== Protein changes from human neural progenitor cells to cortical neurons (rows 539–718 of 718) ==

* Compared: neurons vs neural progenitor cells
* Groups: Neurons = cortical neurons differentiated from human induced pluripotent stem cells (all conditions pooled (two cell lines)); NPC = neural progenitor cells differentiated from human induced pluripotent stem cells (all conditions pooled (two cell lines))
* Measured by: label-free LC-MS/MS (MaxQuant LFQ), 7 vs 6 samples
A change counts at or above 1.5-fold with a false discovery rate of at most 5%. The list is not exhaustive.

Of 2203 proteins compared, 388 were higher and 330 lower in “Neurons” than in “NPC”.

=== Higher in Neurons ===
Gene,Protein name,Fold
NIPSNAP1,Protein NipSnap homolog 1,2.2x
NAGK,N-acetyl-D-glucosamine kinase,2.2x
FSCN1,Fascin,2.2x
PRDX5,"Peroxiredoxin-5, mitochondrial",2.2x
GNS,N-acetylglucosamine-6-sulfatase,2.2x
BCR,Breakpoint cluster region protein,2.2x
LAMP1,Lysosome-associated membrane glycoprotein 1,2.2x
AMPH,Amphiphysin,2.2x
EPHX1,Epoxide hydrolase 1,2.2x
VDAC2,Non-selective voltage-gated ion channel VDAC2,2.2x
COPS8,COP9 signalosome complex subunit 8,2.1x
MAP4K4,Mitogen-activated protein kinase kinase kinase kinase 4,2.1x
VDAC1,Non-selective voltage-gated ion channel VDAC1,2.1x
ATP5F1C,"ATP synthase F(1) complex subunit gamma, mitochondrial",2.1x
PPIL4,Peptidyl-prolyl cis-trans isomerase-like 4,2.1x
H3-3A,Histone H3.3,2.1x
PYGB,"Glycogen phosphorylase, brain form",2.1x
USP14,Ubiquitin carboxyl-terminal hydrolase 14,2.1x
VPS29,Vacuolar protein sorting-associated protein 29,2.1x
DECR1,"2,4-dienoyl-CoA reductase [(3E)-enoyl-CoA-producing], mitochondrial",2.1x
SCRN1,Secernin-1,2.1x
NDUFV2,"NADH dehydrogenase [ubiquinone] flavoprotein 2, mitochondrial",2.1x
GOT1,"Aspartate aminotransferase, cytoplasmic",2.1x
PALM,Paralemmin-1,2x
GUK1,Guanylate kinase,2x
ERGIC1,Endoplasmic reticulum-Golgi intermediate compartment protein 1,2x
OSBPL8,Oxysterol-binding protein-related protein 8,2x
MVD,Diphosphomevalonate decarboxylase,2x
YWHAZ,14-3-3 protein zeta/delta,2x
LRRC47,Leucine-rich repeat-containing protein 47,2x
DLST,"Dihydrolipoyllysine-residue succinyltransferase component of 2-oxoglutarate dehydrogenase complex, mitochondrial",2x
QDPR,Dihydropteridine reductase,2x
LAMP2,Lysosome-associated membrane glycoprotein 2,2x
CRK,Adapter molecule crk,2x
ATP5F1B,"ATP synthase F(1) complex subunit beta, mitochondrial",2x
ATP6V1F,V-type proton ATPase subunit F,2x
JPT1,Jupiter microtubule associated homolog 1,2x
MAP1LC3B/MAP1LC3B2,Microtubule-associated protein 1 light chain 3 beta,2x
ARPC2,Actin-related protein 2/3 complex subunit 2,2x
APMAP,Adipocyte plasma membrane-associated protein,2x
ACTR1A,Alpha-centractin,2x
FN3K,Fructosamine-3-kinase,2x
SUCLG1,"Succinate--CoA ligase [ADP/GDP-forming] subunit alpha, mitochondrial",2x
CYC1,"Cytochrome c1, heme protein, mitochondrial",2x
NOP58,Nucleolar protein 58,1.9x
GPI,Glucose-6-phosphate isomerase,1.9x
PGLS,6-phosphogluconolactonase,1.9x
MRPS34,Small ribosomal subunit protein mS34,1.9x
PLD3,5'-3' exonuclease PLD3,1.9x
ARF1,ADP-ribosylation factor 1,1.9x
GNB1,Guanine nucleotide-binding protein G(I)/G(S)/G(T) subunit beta-1,1.9x
PAFAH1B2,Platelet-activating factor acetylhydrolase IB subunit alpha2,1.9x
ATP5PB,"ATP synthase peripheral stalk subunit b, mitochondrial",1.9x
TMED4,Transmembrane emp24 domain-containing protein 4,1.9x
TFCP2/UBP1,Alpha-globin transcription factor CP2,1.9x
DYNLT1,Dynein light chain Tctex-type 1,1.9x
OAT,"Ornithine aminotransferase, mitochondrial",1.9x
CLTC,Clathrin heavy chain 1,1.9x
CDK5,Cyclin-dependent kinase 5,1.8x
DNM1L,Dynamin-1-like protein,1.8x
TRA2A,Transformer-2 protein homolog alpha,1.8x
NDUFB10,NADH dehydrogenase [ubiquinone] 1 beta subcomplex subunit 10,1.8x
DSTN,Destrin,1.8x
HSPA13,Heat shock 70 kDa protein 13,1.8x
NOVA2,RNA-binding protein Nova-2,1.8x
ALDH4A1,"Delta-1-pyrroline-5-carboxylate dehydrogenase, mitochondrial",1.8x
ARPC4,Actin-related protein 2/3 complex subunit 4,1.8x
SARS1,"Serine--tRNA ligase, cytoplasmic",1.8x
EHD1,EH domain-containing protein 1,1.8x
ACTC1/ACTA1/ACTG2,"Actin, alpha cardiac muscle 1",1.8x
PMVK,Phosphomevalonate kinase,1.8x
KIF2A,Kinesin-like protein KIF2A,1.7x
ATP5PD,"ATP synthase peripheral stalk subunit d, mitochondrial",1.7x
RBFOX2,RNA binding protein fox-1 homolog 2,1.7x
WDR1,WD repeat-containing protein 1,1.7x
ACTR2,Actin-related protein 2,1.7x
UQCRC1,"Cytochrome b-c1 complex subunit 1, mitochondrial",1.7x
IMPA1,Inositol monophosphatase 1,1.7x
PPP2CA,Serine/threonine-protein phosphatase 2A catalytic subunit alpha isoform,1.7x
TIMM9,Mitochondrial import inner membrane translocase subunit Tim9,1.7x
MDH2,"Malate dehydrogenase, mitochondrial",1.7x
NR2E1,Nuclear receptor subfamily 2 group E member 1,1.7x
ACO2,"Aconitate hydratase, mitochondrial",1.7x
HUWE1,E3 ubiquitin-protein ligase HUWE1,1.7x
PRCP,Lysosomal Pro-X carboxypeptidase,1.7x
RRAGB,Ras-related GTP-binding protein B,1.7x
ECH1,"Delta(3,5)-Delta(2,4)-dienoyl-CoA isomerase, mitochondrial",1.7x
PITPNA,Phosphatidylinositol transfer protein alpha isoform,1.7x
RAP1B/RAP1BL,Ras-related protein Rap-1b,1.7x
SEPTIN6,Septin-6,1.7x
UBA6,Ubiquitin-like modifier-activating enzyme 6,1.7x
MDH1,"Malate dehydrogenase, cytoplasmic",1.6x
SGTA,Small glutamine-rich tetratricopeptide repeat-containing protein alpha,1.6x
PDHA1,"Pyruvate dehydrogenase E1 component subunit alpha, somatic form, mitochondrial",1.6x
UBQLN2,Ubiquilin-2,1.6x
RAB5C,Ras-related protein Rab-5C,1.6x
G3BP2,Ras GTPase-activating protein-binding protein 2,1.6x
ABHD10,"Palmitoyl-protein thioesterase ABHD10, mitochondrial",1.6x
GPX1,Glutathione peroxidase 1,1.6x
RAB7A,Ras-related protein Rab-7a,1.6x
PPP1CB,Serine/threonine-protein phosphatase PP1-beta catalytic subunit,1.6x
TOMM70,Mitochondrial import receptor subunit TOM70,1.6x
UCHL3,Ubiquitin carboxyl-terminal hydrolase isozyme L3,1.6x
PRPF19,Pre-mRNA-processing factor 19,1.6x
TUBB,Tubulin beta chain,1.6x
NUDT2,Bis(5'-nucleosyl)-tetraphosphatase [asymmetrical],1.6x
GARS1,Glycine--tRNA ligase,1.6x
CTBP1,C-terminal-binding protein 1,1.5x
ERP44,Endoplasmic reticulum resident protein 44,1.5x
ATP5F1A,"ATP synthase F(1) complex subunit alpha, mitochondrial",1.5x
DLD,"Dihydrolipoyl dehydrogenase, mitochondrial",1.5x

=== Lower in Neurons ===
Symbol,Protein,Fold
EIF3F,Eukaryotic translation initiation factor 3 subunit F,1.8x
NME2/NME2P1,Nucleoside diphosphate kinase B,1.8x
CHAMP1,Chromosome alignment-maintaining phosphoprotein 1,1.8x
RAB8B,Ras-related protein Rab-8B,1.8x
EXOSC2,Exosome complex component RRP4,1.8x
RANBP1,Ran-specific GTPase-activating protein,1.8x
FUBP1,Far upstream element-binding protein 1,1.7x
SNW1,SNW domain-containing protein 1,1.7x
RPL17,Large ribosomal subunit protein uL22,1.7x
EIF1B,Eukaryotic translation initiation factor 1b,1.7x
SUB1,Activated RNA polymerase II transcriptional coactivator p15,1.7x
DNAJC8,DnaJ homolog subfamily C member 8,1.7x
UBE2L3,Ubiquitin-conjugating enzyme E2 L3,1.7x
LMNB1,Lamin-B1,1.7x
CTPS2,CTP synthase 2,1.7x
HDLBP,Vigilin,1.7x
RPS19,Small ribosomal subunit protein eS19,1.7x
RBM42,RNA-binding protein 42,1.7x
ABCF2,ATP-binding cassette sub-family F member 2,1.7x
NUDC,Nuclear migration protein nudC,1.7x
RCC1,Regulator of chromosome condensation,1.7x
NTMT1,N-terminal Xaa-Pro-Lys N-methyltransferase 1,1.7x
XRCC6,X-ray repair cross-complementing protein 6,1.7x
LSM8,U6 snRNA-associated Sm-like protein LSm8,1.7x
BSG,Basigin,1.7x
PLXNB2,Plexin-B2,1.7x
ILF3,Interleukin enhancer-binding factor 3,1.7x
RPL38,Large ribosomal subunit protein eL38,1.7x
CLNS1A,Methylosome subunit pICln,1.7x
RPS21,Small ribosomal subunit protein eS21,1.7x
POLR2C,DNA-directed RNA polymerase II subunit RPB3,1.7x
EIF3I,Eukaryotic translation initiation factor 3 subunit I,1.7x
SF3B4,Splicing factor 3B subunit 4,1.7x
TRIM28,Transcription intermediary factor 1-beta,1.7x
FKBP3,Peptidyl-prolyl cis-trans isomerase FKBP3,1.7x
HMGB1/HMGB1P1,High mobility group protein B1,1.7x
RPL23,Large ribosomal subunit protein uL14,1.6x
SMARCE1,SWI/SNF-related matrix-associated actin-dependent regulator of chromatin subfamily E member 1,1.6x
VCP,Transitional endoplasmic reticulum ATPase,1.6x
CHLSN,Protein cholesin,1.6x
TIA1,Cytotoxic granule associated RNA binding protein TIA1,1.6x
SRSF11,Serine/arginine-rich splicing factor 11,1.6x
PFN1,Profilin-1,1.6x
SNRNP70,U1 small nuclear ribonucleoprotein 70 kDa,1.6x
CSDE1,Cold shock domain-containing protein E1,1.6x
TRAP1,"Heat shock protein 75 kDa, mitochondrial",1.6x
RPL27A,Large ribosomal subunit protein uL15,1.6x
SMC1A,Structural maintenance of chromosomes protein 1A,1.6x
PRDX1,Peroxiredoxin-1,1.6x
SSRP1,FACT complex subunit SSRP1,1.6x
RPS6,Small ribosomal subunit protein eS6,1.6x
RPLP0,Large ribosomal subunit protein uL10,1.6x
NAP1L4,Nucleosome assembly protein 1-like 4,1.6x
RPS5,Small ribosomal subunit protein uS7,1.6x
TMPO,"Lamina-associated polypeptide 2, isoforms beta/gamma",1.6x
P4HB,Protein disulfide-isomerase,1.6x
NUP50,Nuclear pore complex protein Nup50,1.6x
DDX5,Probable ATP-dependent RNA helicase DDX5,1.6x
SF1,Splicing factor 1,1.6x
AK2,"Adenylate kinase 2, mitochondrial",1.6x
RBM25,RNA-binding protein 25,1.6x
SYNCRIP,Heterogeneous nuclear ribonucleoprotein Q,1.6x
ELAVL1,ELAV-like protein 1,1.6x
SRP9,Signal recognition particle 9 kDa protein,1.6x
EIF2S1,Eukaryotic translation initiation factor 2 subunit 1,1.5x
CKB,Creatine kinase B-type,1.5x
RPL5,Large ribosomal subunit protein uL18,1.5x
PRRC1,Protein PRRC1,1.5x
RPL30,Large ribosomal subunit protein eL30,1.5x